# CA9 (Carbonic anhydrase 9), Homo sapiens [Q16790]

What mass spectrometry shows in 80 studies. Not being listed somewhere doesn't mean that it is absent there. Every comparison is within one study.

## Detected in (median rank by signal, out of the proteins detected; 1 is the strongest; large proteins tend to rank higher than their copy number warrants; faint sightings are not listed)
- jejunal enteroids — rank 62 of 6700 (1 study)
- intestinal organoid monolayers (Homo sapiens with microbial community) — rank 150 of 6300 (1 study)
- intestinal epithelial cell monolayers — rank 170 of 5500 (1 study)
- enteroids — rank 480 of 6300 (1 study)
- colon organoids — rank 630 of 7500 (1 study)
- ARPE-19 cells — rank 1100 of 8300 (1 study)
- jejunal mucosa — rank 1300 of 6400 (1 study)
- PeTa cells — rank 1100 of 3700 (1 study)
- LS174T cells — rank 1500 of 6000 (1 study)
- COR-L24 cells — rank 2000 of 8500 (1 study)
- iPSC-derived retinal pigment epithelium — rank 2000 of 7600 (1 study)
- esophagus — rank 1800 of 5800 (3 studies, 1400 to 3200)
- pancreas — rank 2000 of 6200 (1 study)
- HepAD38 cells — rank 1700 of 4400 (1 study)
- OECM-1 cells — rank 2100 of 6700 (1 study)
- epidermis — rank 1400 of 2600 (1 study)
- RCC4 cells — rank 2200 of 6300 (1 study)
- retinal pigment epithelium — rank 2300 of 7100 (1 study)
- ovarian tumor — rank 2600 of 8900 (1 study)
- bile duct — rank 1900 of 4600 (1 study)
- diffuse intrinsic pontine glioma cells — rank 1700 of 3800 (1 study)
- bronchial epithelial cells — rank 1800 of 3700 (1 study)
- LP-1 cells — rank 2800 of 8100 (1 study)
- MCF10A cells — rank 2700 of 6300 (2 studies, 500 to 5000)
- U251 cells — rank 2800 of 5400 (1 study)
- SW1463 cells — rank 3600 of 8600 (1 study)
- U-87 MG cells — rank 2900 of 5400 (2 studies, 1000 to 4800)
- cerebral organoids — rank 3500 of 7800 (1 study)
- MKL-1 cells (Homo sapiens with Merkel cell polyomavirus) — rank 2600 of 3900 (1 study)
- granulosa cells — rank 3200 of 5700 (1 study)
- luminal progenitor cells — rank 3300 of 5800 (1 study)
- prostate cancer organoids — rank 3700 of 7100 (1 study)
- LS1034 cells — rank 3900 of 7900 (1 study)
- HT-29 cells — rank 4300 of 9100 (3 studies, 2300 to 5500)
- SW620 cells — rank 3700 of 7000 (2 studies, 3200 to 4300)
- A549 cells — rank 3800 of 6500 (3 studies, 2500 to 5300)
- skin — rank 3200 of 4800 (1 study)
- pancreatic neuroendocrine neoplasm — rank 4000 of 7000 (1 study)
- A-498 cells — rank 4100 of 7400 (1 study)
- placenta barrier model — rank 4200 of 7200 (1 study)
- Merkel cell carcinoma xenograft tumor (Homo sapiens with Mus musculus) — rank 5100 of 11000 (1 study)
- SW480 cells — rank 4900 of 8500 (1 study)
- OPM-2 cells — rank 4800 of 8100 (1 study)
- A549-ACE2 cells — rank 4300 of 6300 (1 study)
- organotypic epidermis — rank 4600 of 6700 (1 study)
- metastatic pancreatic ductal adenocarcinoma tumor — rank 4800 of 7000 (1 study)
- BT-549 cells — rank 5000 of 7500 (1 study)
- NCI-H1975 cells — rank 5200 of 7900 (1 study)
- SUM159PT cells — rank 4900 of 7200 (1 study)
- LS180 cells — rank 6200 of 11000 (1 study)
- lymphoma cell lines — rank 6200 of 9100 (1 study)

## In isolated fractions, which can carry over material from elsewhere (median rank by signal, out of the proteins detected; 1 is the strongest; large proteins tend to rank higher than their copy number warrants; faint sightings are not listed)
- pancreatic cancer cells, culture medium — rank 200 of 1300 (1 study)
- ARPE-19 cells, late endosomes — rank 310 of 2400 (1 study)
- COLO 205 cells, culture medium — rank 300 of 2200 (1 study)
- PANC-1 cells, cell surface — rank 300 of 1400 (1 study)
- RPMI 8226 cells, cell surface — rank 480 of 3400 (1 study)
- pancreatic cancer stem cells, culture medium — rank 350 of 1400 (1 study)
- HT-29 cells, culture medium — rank 460 of 2200 (1 study)
- ARPE-19 cells, early endosomes — rank 520 of 2600 (1 study)
- LS1034 cells, culture medium — rank 1100 of 5700 (1 study)
- colorectal cancer organoids, culture medium — rank 870 of 3700 (1 study)

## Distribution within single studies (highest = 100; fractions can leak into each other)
- kidney cancer cell lines 100, central nervous system cancer cell lines 78, upper aerodigestive tract cancer cell lines 61, urinary tract cancer cells 32, down to prostate cancer cell lines 8
- HCC70 cells 100, BT-549 cells 31, HCC1569 cells 24, HCC1937 cells 21, down to HCC1954 cells 12
- HT-29 cells 100, induced pluripotent stem cells 9, RKO cells 4
- P12-ICHIKAWA cells 100, TANOUE cells 57, PEER cells 16, LC4-1 cells 9, down to 380 cells 4
- COR-L24 cells 100, KYSE-270 cells 6
- NCI-H1437 cells culture medium 100

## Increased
- 3D culture vs 2D culture, in human C3A hepatocellular carcinoma cells: 5.8x (n=3)
- 3D bioreactor vs 2D plate culture, supermeres, in conditioned medium of human DiFi colorectal cancer cells: quantified only in Supermere 3D (n=3)
- RSL3 vs vehicle (DMSO), in human HT-1080 fibrosarcoma cells: 3.4x (n=3)
- TA shRNA knockdown vs wild type (10 days), in human MKL-1 Merkel cell carcinoma cells: 1.8x (n=3)
- IFN-γ (48 h) vs no IFN-γ, both with negative control siRNA, in human NCI-H1944 lung adenocarcinoma cells: 1.4x (n=3)
- signet ring carcinoma cells vs non-cancerous epithelial cells, in laser-microdissected cells from formalin-fixed prostate tissue of a patient with signet ring cell carcinoma: quantified only in signet ring cells (n=3)
- JNJ-64619178 plus indisulam (96 h) vs DMSO, in human PSN1 pancreatic cancer cells: 2.9x (n=8)
- hypoxia vs normoxia, both at pH 7.4, in human SW1222 colorectal cancer cells: 27x (n=3)
- hypoxia vs normoxia, both at pH 6.4, in human SW1222 colorectal cancer cells: 6.9x (n=3)
- SW620 vs SW480 cells, in human SW620 colorectal adenocarcinoma cells vs human SW480 colorectal adenocarcinoma cells: 2.3x (n=3)

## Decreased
- bleomycin (60 ug/mL, 72 h) vs DMSO control, in human A549 lung adenocarcinoma cells: 5.3x (n=5)
- SARS-CoV-2 infection (24 h) vs uninfected, in human A549-ACE2 cells: 1.4x (n=2)
- apical-out suspension culture vs Matrigel culture, both in differentiation medium for 6 days, in human jejunal enteroids derived from adult stem cells: 2x (n=4)
- β-boswellic acid (50 µM, 48 h) vs untreated, in human PC-3 prostate cancer cells: 2.4x (n=3)
- 12 h after enzymatic dissociation vs undissociated monolayer, in human induced pluripotent stem cell-derived retinal pigment epithelium monolayers: 1.6x (n=3)
- 48 h after enzymatic dissociation vs undissociated monolayer, in human induced pluripotent stem cell-derived retinal pigment epithelium monolayers: 2.2x (n=3)
- MZ1-resistant vs parental, in human SUM159 breast cancer cells: 3x (n=4)
- acidic pH 6.4 vs pH 7.4, both in hypoxia, in human SW1222 colorectal cancer cells: 1.8x (n=3)
- 10 µM L41 (72 h) vs untreated, in human U251 glioblastoma cells: 1.6x (n=3)
- GRASP55 knockout vs wild type, in secreted proteins in culture medium of human WI-26 fibroblasts: 2.1x (n=4)

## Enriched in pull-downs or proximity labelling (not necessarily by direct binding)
- basolateral biotinylated pull-down vs non-biotinylated background, in NeutrAvidin pull-downs from polarized human T84 cell monolayers on transwell inserts: 35x (n=4)
- biotin-labelled surface pull-down vs no-biotin control, in surface-biotinylated proteins from human U-87 MG glioblastoma cells: quantified only in U87 biotin (n=3)
- surface-biotinylated capture vs control capture, normoxia, in streptavidin pull-downs from human U87MG glioma cells: quantified only in Surface normoxia (n=3)
- surface-biotinylated capture vs control capture, hypoxia, in streptavidin pull-downs from human U87MG glioma cells: 76x (n=3)
- endocytosed biotinylated capture vs control capture, normoxia, in streptavidin pull-downs from human U87MG glioma cells: quantified only in Endocytosed normoxia (n=3)
- endocytosed biotinylated capture vs control capture, hypoxia, in streptavidin pull-downs from human U87MG glioma cells: 12x (n=3)

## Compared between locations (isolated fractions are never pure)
- immune-enriched vs tumor-enriched cellular neighborhood, in archival FFPE triple-negative breast cancer tissue, laser-microdissected cellular neighborhoods: 2x lower (n=4)
- supermeres vs extracellular vesicle pellet, 3D culture, in conditioned medium of human DiFi colorectal cancer cells: 11x higher (n=3)
- HT-29 cells vs iPSCs, in Homo sapiens: 11x higher (n=3)
- 100,000 g pellet vs 10,000 g pellet, in extracellular vesicles from conditioned medium of human Jurkat cells: 3.2x higher (n=3)
- ductal organoids vs exocrine tissue, in Homo sapiens: quantified only in Ductal organoids (n=2)
- small extracellular vesicles vs cell lysate, in human SW480 colorectal cancer cells: quantified only in SW480 sEV (n=3)
- small extracellular vesicles vs cell lysate, in human SW620 colorectal cancer cells: quantified only in SW620 sEV (n=3)

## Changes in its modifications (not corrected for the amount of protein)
- S102 phosphorylation (Q16790): 10 µM L41 (72 h) vs untreated, in human U251 glioblastoma cells: 2.8x lower (n=4)
- S102 phosphorylation (Q16790): 10 µM ALGERNON (72 h) vs untreated, in human U251 glioblastoma cells: 1.7x lower (n=4)